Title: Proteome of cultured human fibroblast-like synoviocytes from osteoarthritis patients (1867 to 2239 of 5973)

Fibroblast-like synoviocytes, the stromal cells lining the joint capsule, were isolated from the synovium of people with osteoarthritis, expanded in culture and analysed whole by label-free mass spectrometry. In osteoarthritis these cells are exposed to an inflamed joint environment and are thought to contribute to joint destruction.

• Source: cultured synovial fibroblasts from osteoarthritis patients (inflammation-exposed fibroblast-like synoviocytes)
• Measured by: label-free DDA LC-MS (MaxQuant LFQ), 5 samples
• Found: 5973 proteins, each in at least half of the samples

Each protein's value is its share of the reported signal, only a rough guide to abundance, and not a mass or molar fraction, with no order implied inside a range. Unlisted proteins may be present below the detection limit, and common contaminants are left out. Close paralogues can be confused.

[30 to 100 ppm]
• AASS, Alpha-aminoadipic semialdehyde synthase, mitochondrial
• ABAT, 4-aminobutyrate aminotransferase, mitochondrial
• ABCD3, ATP-binding cassette sub-family D member 3
• ABRAXAS2, BRISC complex subunit Abraxas 2
• ACADSB, Short/branched chain specific acyl-CoA dehydrogenase, mitochondrial
• ACP1, Low molecular weight phosphotyrosine protein phosphatase
• ACSF2, Medium-chain acyl-CoA ligase ACSF2, mitochondrial
• ACY1, Aminoacylase-1
• ADAM10, Disintegrin and metalloproteinase domain-containing protein 10
• ADGRE5, Adhesion G protein-coupled receptor E5
• ADH1C, Alcohol dehydrogenase 1C
• ADPGK, ADP-dependent glucokinase
• AFG2A, ATPase family gene 2 protein homolog A
• AFG3L2, Mitochondrial inner membrane m-AAA protease component AFG3L2
• AGA, N(4)-(beta-N-acetylglucosaminyl)-L-asparaginase
• AGFG1, Arf-GAP domain and FG repeat-containing protein 1
• AGO2, Protein argonaute-2
• AKT1, RAC-alpha serine/threonine-protein kinase
• ALDH16A1, Aldehyde dehydrogenase family 16 member A1
• ALG5, Dolichyl-phosphate beta-glucosyltransferase
• ARFIP1, Arfaptin-1
• ARHGAP35, Rho GTPase-activating protein 35
• ARHGEF1, Rho guanine nucleotide exchange factor 1
• ARHGEF10, Rho guanine nucleotide exchange factor 10
• ARHGEF17, Rho guanine nucleotide exchange factor 17
• ARL1, ADP-ribosylation factor-like protein 1
• ARL2BP, ADP-ribosylation factor-like protein 2-binding protein
• ARMCX2, Armadillo repeat-containing X-linked protein 2
• ARPC1B, Actin-related protein 2/3 complex subunit 1B
• ASMTL, Probable bifunctional dTTP/UTP pyrophosphatase/methyltransferase protein
• ASNS, Asparagine synthetase [glutamine-hydrolyzing]
• ATL1, Atlastin-1
• ATP5MG, ATP synthase F(0) complex subunit g, mitochondrial
• ATP6V1F, V-type proton ATPase subunit F
• ATXN10, Ataxin-10
• BABAM2, BRISC and BRCA1-A complex member 2
• BBS9, Protein PTHB1
• BCAP29, B-cell receptor-associated protein 29
• BCAT2, Branched-chain-amino-acid aminotransferase, mitochondrial
• BCKDHA, 2-oxoisovalerate dehydrogenase subunit alpha, mitochondrial
• BRK1, Protein BRICK1
• BUB3, Mitotic checkpoint protein BUB3
• C1R, Complement C1r subcomponent
• CAMK1, Calcium/calmodulin-dependent protein kinase type 1
• CARS2, Probable cysteine--tRNA ligase, mitochondrial
• CASK, Peripheral plasma membrane protein CASK
• CBX5, Chromobox protein homolog 5
• CCDC124, Coiled-coil domain-containing protein 124
• CCDC80, Coiled-coil domain-containing protein 80
• CCDC93, Coiled-coil domain-containing protein 93
• CCN1, CCN family member 1
• CCN5, CCN family member 5
• CDC5L, Cell division cycle 5-like protein
• CDIPT, CDP-diacylglycerol--inositol 3-phosphatidyltransferase
• CHID1, Chitinase domain-containing protein 1
• CHMP5, Charged multivesicular body protein 5
• CIAPIN1, Anamorsin
• CISD2, CDGSH iron-sulfur domain-containing protein 2
• CLASP1, CLIP-associating protein 1
• CLPTM1, Putative lipid scramblase CLPTM1
• CNRIP1, CB1 cannabinoid receptor-interacting protein 1
• CNTNAP1, Contactin-associated protein 1
• COASY, Bifunctional coenzyme A synthase
• COL4A2, Collagen alpha-2(IV) chain
• COL5A1, Collagen alpha-1(V) chain
• COMMD2, COMM domain-containing protein 2
• COMMD3-BMI1, Polycomb complex protein BMI-1
• COPG2, Coatomer subunit gamma-2
• COPS7A, COP9 signalosome complex subunit 7a
• CRABP2, Cellular retinoic acid-binding protein 2
• CSK, Tyrosine-protein kinase CSK
• CUL2, Cullin-2
• CUL4A, Cullin-4A
• CYB5B, Cytochrome b5 type B
• CYRIB, CYFIP-related Rac1 interactor B
• DAP3, Small ribosomal subunit protein mS29
• DAZAP1, DAZ-associated protein 1
• DCTN4, Dynactin subunit 4
• DDX46, Probable ATP-dependent RNA helicase DDX46
• DERA, Deoxyribose-phosphate aldolase
• DGLUCY, D-glutamate cyclase, mitochondrial
• DIABLO, Diablo IAP-binding mitochondrial protein
• DOCK5, Dedicator of cytokinesis protein 5
• DPM1, Dolichol-phosphate mannosyltransferase subunit 1
• DPYD, Dihydropyrimidine dehydrogenase [NADP(+)]
• DUT, Deoxyuridine 5'-triphosphate nucleotidohydrolase, mitochondrial
• EDF1, Endothelial differentiation-related factor 1
• EEF1E1, Eukaryotic translation elongation factor 1 epsilon-1
• EFHD1, EF-hand domain-containing protein D1
• EFL1, Elongation factor-like GTPase 1
• EIF2B1, Translation initiation factor eIF2B subunit alpha
• EIF2B3, Translation initiation factor eIF2B subunit gamma
• EIF2B4, Translation initiation factor eIF2B subunit delta
• ELMO2, Engulfment and cell motility protein 2
• ELMOD2, ELMO domain-containing protein 2
• EML3, Echinoderm microtubule-associated protein-like 3
• EML4, Echinoderm microtubule-associated protein-like 4
• ENOPH1, Enolase-phosphatase E1
• ENSA, Alpha-endosulfine
• EPB41L1, Band 4.1-like protein 1
• EPPK1, Epiplakin
• ERGIC3, Endoplasmic reticulum-Golgi intermediate compartment protein 3
• EXOC5, Exocyst complex component 5
• EXOC7, Exocyst complex component 7
• EXOC8, Exocyst complex component 8
• FAHD2A/FAHD2B, Oxaloacetate tautomerase FAHD2A, mitochondrial
• FAM114A2, Protein FAM114A2
• FBLN1, Fibulin-1
• FILIP1L, Filamin A-interacting protein 1-like
• FIS1, Mitochondrial fission 1 protein
• FKBP15, FK506-binding protein 15
• FKBP8, Peptidyl-prolyl cis-trans isomerase FKBP8
• FN3KRP, Ketosamine-3-kinase
• FNTA, Protein farnesyltransferase/geranylgeranyltransferase type-1 subunit alpha
• GALM, Galactose mutarotase
• GAR1, H/ACA ribonucleoprotein complex subunit 1
• GARRE1, Granule associated Rac and RHOG effector protein 1
• GATD1, Glutamine amidotransferase-like class 1 domain-containing protein 1
• GBP2, Guanylate-binding protein 2
• GCLC, Glutamate--cysteine ligase catalytic subunit
• GFUS, GDP-L-fucose synthase
• GIGYF2, GRB10-interacting GYF protein 2
• GIPC1, PDZ domain-containing protein GIPC1
• GLIPR2, Golgi-associated plant pathogenesis-related protein 1
• GLRX5, Glutaredoxin-related protein 5, mitochondrial
• GLTP, Glycolipid transfer protein
• GLUL, Glutamine synthetase
• GMPR2, GMP reductase 2
• GNPNAT1, Glucosamine 6-phosphate N-acetyltransferase
• GOLGA2, Golgin subfamily A member 2
• GOLGA4, Golgin subfamily A member 4
• GOLGA5, Golgin subfamily A member 5
• GPD1L, Glycerol-3-phosphate dehydrogenase 1-like protein
• GPKOW, G-patch domain and KOW motifs-containing protein
• GPX1, Glutathione peroxidase 1
• GSDMD, Gasdermin-D
• GSDME, Gasdermin-E
• H0YHG0, DnaJ homolog subfamily C member 14
• H1-10, Histone H1.10
• HDAC2, Histone deacetylase 2
• HM13, Signal peptide peptidase
• HMOX2, Heme oxygenase 2
• HNRNPH2, Heterogeneous nuclear ribonucleoprotein H2
• HRAS, GTPase HRas
• HS1BP3, HCLS1-binding protein 3
• HSD17B11, Estradiol 17-beta-dehydrogenase 11
• HSPG2, Basement membrane-specific heparan sulfate proteoglycan core protein
• IDH3B, Isocitrate dehydrogenase [NAD] subunit beta, mitochondrial
• IGFBP4, Insulin-like growth factor-binding protein 4
• IST1, IST1 homolog
• ITGA1, Integrin alpha-1
• ITPA, Inosine triphosphate pyrophosphatase
• KATNAL2, Katanin p60 ATPase-containing subunit A-like 2
• KDSR, 3-ketodihydrosphingosine reductase
• KYNU, Kynureninase
• L3HYPDH, Trans-3-hydroxy-L-proline dehydratase
• LACTB2, Endoribonuclease LACTB2
• LAMTOR3, Ragulator complex protein LAMTOR3
• LBH, Protein LBH
• LEMD3, Inner nuclear membrane protein Man1
• LRRC40, Leucine-rich repeat-containing protein 40
• LSM4, U6 snRNA-associated Sm-like protein LSm4
• LSM6, U6 snRNA-associated Sm-like protein LSm6
• LYPLA1, Acyl-protein thioesterase 1
• LZIC, Protein LZIC
• MAGED2, Melanoma-associated antigen D2
• MAOA, Amine oxidase [flavin-containing] A
• MAP2K3, Dual specificity mitogen-activated protein kinase kinase 3
• MBOAT7, Membrane-bound acylglycerophosphatidylinositol O-acyltransferase MBOAT7
• ME3, NADP-dependent malic enzyme, mitochondrial
• MECP2, Methyl-CpG-binding protein 2
• METAP1, Methionine aminopeptidase 1
• MFSD10, Major facilitator superfamily domain-containing protein 10
• MGLL, Monoglyceride lipase
• MICAL1, [F-actin]-monooxygenase MICAL1
• MMP14, Matrix metalloproteinase-14
• MOB1A, MOB kinase activator 1A
• MPZL1, Myelin protein zero-like protein 1
• MRE11, Double-strand break repair protein MRE11
• MRPL37, Large ribosomal subunit protein mL37
• MRPL46, Large ribosomal subunit protein mL46
• MRPS31, Small ribosomal subunit protein mS31
• MSRB3, Methionine-R-sulfoxide reductase B3
• MTR, Methionine synthase
• MTSS2, Protein MTSS 2
• MXRA8, Matrix remodeling-associated protein 8
• MYL9, Myosin regulatory light polypeptide 9
• MYO9B, Unconventional myosin-IXb
• NAPRT, Nicotinate phosphoribosyltransferase
• NCBP1, Nuclear cap-binding protein subunit 1
• NCDN, Neurochondrin
• NCLN, BOS complex subunit NCLN
• NCSTN, Nicastrin
• NDST1, Bifunctional heparan sulfate N-deacetylase/N-sulfotransferase 1
• NDUFA10, NADH dehydrogenase [ubiquinone] 1 alpha subcomplex subunit 10, mitochondrial
• NDUFA12, NADH dehydrogenase [ubiquinone] 1 alpha subcomplex subunit 12
• NDUFA13, NADH dehydrogenase [ubiquinone] 1 alpha subcomplex subunit 13
• NDUFS8, NADH dehydrogenase [ubiquinone] iron-sulfur protein 8, mitochondrial
• NDUFV3, NADH dehydrogenase [ubiquinone] flavoprotein 3, mitochondrial
• NECAP2, Adaptin ear-binding coat-associated protein 2
• NEMF, Ribosome quality control complex subunit NEMF
• NFIC, Nuclear factor 1 C-type
• NFKB1, Nuclear factor NF-kappa-B p105 subunit
• NHLRC2, NHL repeat-containing protein 2
• NIF3L1, NIF3-like protein 1
• NIPBL, Nipped-B-like protein
• NIPSNAP2, Protein NipSnap homolog 2
• NLN, Neurolysin, mitochondrial
• NRBP1, Nuclear receptor-binding protein
• NRDC, Nardilysin
• NSUN2, RNA cytosine C(5)-methyltransferase NSUN2
• NUDCD3, NudC domain-containing protein 3
• NUP155, Nuclear pore complex protein Nup155
• NUP62, Nuclear pore glycoprotein p62
• NUP98, Nuclear pore complex protein Nup98-Nup96
• OGA, Protein O-GlcNAcase
• OSBPL3, Oxysterol-binding protein-related protein 3
• OSBPL8, Oxysterol-binding protein-related protein 8
• OXR1, Oxidation resistance protein 1
• PABPC4, Polyadenylate-binding protein 4
• PACS1, Phosphofurin acidic cluster sorting protein 1
• PACSIN3, Protein kinase C and casein kinase substrate in neurons protein 3
• PAWR, PRKC apoptosis WT1 regulator protein
• PBDC1, Protein PBDC1
• PCNP, PEST proteolytic signal-containing nuclear protein
• PCOLCE, Procollagen C-endopeptidase enhancer 1
• PDE5A, cGMP-specific 3',5'-cyclic phosphodiesterase
• PDS5B, Sister chromatid cohesion protein PDS5 homolog B
• PEF1, Peflin
• PELP1, Proline-, glutamic acid- and leucine-rich protein 1
• PFDN1, Prefoldin subunit 1
• PFDN6, Prefoldin subunit 6
• PGP, Glycerol-3-phosphate phosphatase
• PI4K2A, Phosphatidylinositol 4-kinase type 2-alpha
• PIGS, GPI-anchor transamidase component PIGS
• PIN1, Peptidyl-prolyl cis-trans isomerase NIMA-interacting 1
• PIP4K2B, Phosphatidylinositol 5-phosphate 4-kinase type-2 beta
• PLA2G15, Lysosomal phospholipase A and acyltransferase
• PLCD3, 1-phosphatidylinositol 4,5-bisphosphate phosphodiesterase delta-3
• PLCL1, Inactive phospholipase C-like protein 1
• PLEKHF1, Pleckstrin homology domain-containing family F member 1
• PLXNA1, Plexin-A1
• PMPCA, Mitochondrial-processing peptidase subunit alpha
• PMVK, Phosphomevalonate kinase
• PNN, Pinin
• PNPLA6, Patatin-like phospholipase domain-containing protein 6
• POFUT2, GDP-fucose protein O-fucosyltransferase 2
• POLR2B, DNA-directed RNA polymerase II subunit RPB2
• PON2, Serum paraoxonase/arylesterase 2
• PPCS, Phosphopantothenate--cysteine ligase
• PPIC, Peptidyl-prolyl cis-trans isomerase C
• PPID, Peptidyl-prolyl cis-trans isomerase D
• PPM1G, Protein phosphatase 1G
• PPP1R2/PPP1R2B, Protein phosphatase inhibitor 2
• PPP1R9B, Neurabin-2
• PRRC1, Protein PRRC1
• PSMB6, Proteasome subunit beta type-6
• PSMB8, Proteasome subunit beta type-8
• PSMD10, 26S proteasome non-ATPase regulatory subunit 10
• PSME3, Proteasome activator complex subunit 3
• PTGES2, Prostaglandin E synthase 2
• PTRHD1, Putative peptidyl-tRNA hydrolase PTRHD1
• PURB, Transcriptional regulator protein Pur-beta
• PYCR3, Pyrroline-5-carboxylate reductase 3
• RAB18, Ras-related protein Rab-18
• RAB3GAP1, Rab3 GTPase-activating protein catalytic subunit
• RAB5B, Ras-related protein Rab-5B
• RAB8A, Ras-related protein Rab-8A
• RAD50, DNA repair protein RAD50
• RALY, RNA-binding protein Raly
• RBBP4, Histone-binding protein RBBP4
• RBM39, RNA-binding protein 39
• RDH11, Retinol dehydrogenase 11
• RELCH, RAB11-binding protein RELCH
• RER1, Protein RER1
• RETSAT, All-trans-retinol 13,14-reductase
• RHBDF1, Inactive rhomboid protein 1
• RMDN1, Regulator of microtubule dynamics protein 1
• RP2, Protein XRP2
• RPS23, Small ribosomal subunit protein uS12
• RRP12, RRP12-like protein
• RTL8C/RTL8B, Retrotransposon Gag-like protein 8C
• SAFB, Scaffold attachment factor B1
• SART3, Spliceosome associated factor 3, U4/U6 recycling protein
• SASH1, SAM and SH3 domain-containing protein 1
• SCAMP2, Secretory carrier-associated membrane protein 2
• SCFD2, Sec1 family domain-containing protein 2
• SCPEP1, Retinoid-inducible serine carboxypeptidase
• SCRIB, Protein scribble homolog
• SCRN2, Secernin-2
• SDCBP, Syntenin-1
• SEC61G, Protein transport protein Sec61 subunit gamma
• SEL1L, Protein sel-1 homolog 1
• SEPHS1, Selenide, water dikinase 1
• SLC12A4, Solute carrier family 12 member 4
• SLC16A3, Monocarboxylate transporter 4
• SLC25A20, Mitochondrial carnitine/acylcarnitine carrier protein
• SMAD3, Mothers against decapentaplegic homolog 3
• SMARCC2, SWI/SNF complex subunit SMARCC2
• SNCG, Gamma-synuclein
• SON, Protein SON
• SORD, Sorbitol dehydrogenase
• SPART, Spartin
• SPECC1L, Cytospin-A
• SQSTM1, Sequestosome-1
• SRC, Proto-oncogene tyrosine-protein kinase Src
• SRR, Serine racemase
• SSH3, Protein phosphatase Slingshot homolog 3
• SSRP1, FACT complex subunit SSRP1
• STK39, STE20/SPS1-related proline-alanine-rich protein kinase
• STMN1, Stathmin
• STRN3, Striatin-3
• SUPT16H, FACT complex subunit SPT16
• SUSD2, Sushi domain-containing protein 2
• SYNC, Syncoilin
• TACC1, Transforming acidic coiled-coil-containing protein 1
• TACC2, Transforming acidic coiled-coil-containing protein 2
• TAF15, TATA-binding protein-associated factor 2N
• TAX1BP3, Tax1-binding protein 3
• TBC1D13, TBC1 domain family member 13
• TBC1D2, TBC1 domain family member 2A
• TBC1D5, TBC1 domain family member 5
• TBK1, Serine/threonine-protein kinase TBK1
• TCEAL3/TCEAL6/TCEAL5, Transcription elongation factor A protein-like 3
• TCERG1, Transcription elongation regulator 1
• TCIRG1, V-type proton ATPase 116 kDa subunit a 3
• TCOF1, Treacle protein
• TFAM, Transcription factor A, mitochondrial
• TIMM13, Mitochondrial import inner membrane translocase subunit Tim13
• TIMM9, Mitochondrial import inner membrane translocase subunit Tim9
• TJP2, Tight junction protein 2
• TMED5, Transmembrane emp24 domain-containing protein 5
• TMEM263, Transmembrane protein 263
• TMTC3, Protein O-mannosyl-transferase TMTC3
• TMX2, Thioredoxin-related transmembrane protein 2
• TMX4, Thioredoxin-related transmembrane protein 4
• TNPO2, Transportin-2
• TNPO3, Transportin-3
• TOM1L2, TOM1-like protein 2
• TOMM22, Mitochondrial import receptor subunit TOM22 homolog
• TOP1, DNA topoisomerase 1
• TOP2B, DNA topoisomerase 2-beta
• TPBG, Trophoblast glycoprotein
• TRA2B, Transformer-2 protein homolog beta
• TRIM5, Tripartite motif-containing protein 5
• TRIP12, E3 ubiquitin-protein ligase TRIP12
• TSG101, Tumor susceptibility gene 101 protein
• UBA7, Ubiquitin-like modifier-activating enzyme 7
• UBE2L6, Ubiquitin/ISG15-conjugating enzyme E2 L6
• UBE3C, Ubiquitin-protein ligase E3C
• UBFD1, Ubiquitin domain-containing protein UBFD1
• UBTF, Nucleolar transcription factor 1
• UFC1, Ubiquitin-fold modifier-conjugating enzyme 1
• UNC119B, Protein unc-119 homolog B
• UQCRQ, Cytochrome b-c1 complex subunit 8
• USP15, Ubiquitin carboxyl-terminal hydrolase 15
• USP47, Ubiquitin carboxyl-terminal hydrolase 47
• VAC14, Protein VAC14 homolog
• VCPIP1, Deubiquitinating protein VCPIP1
• VPS11, Vacuolar protein sorting-associated protein 11 homolog
• VPS26B, Vacuolar protein sorting-associated protein 26B
• VPS33A, Vacuolar protein sorting-associated protein 33A
• VPS45, Vacuolar protein sorting-associated protein 45
• WASH3P/WASH2P, Putative WAS protein family homolog 3
• WDFY1, WD repeat and FYVE domain-containing protein 1
• WDR44, WD repeat-containing protein 44
• WDR82, WD repeat-containing protein 82
• WNK1, Serine/threonine-protein kinase WNK1
• XRN2, 5'-3' exoribonuclease 2
• YARS2, Tyrosine--tRNA ligase, mitochondrial
• YWHAG, 14-3-3 protein gamma
• ZFR, Zinc finger RNA-binding protein
• ZW10, Centromere/kinetochore protein zw10 homolog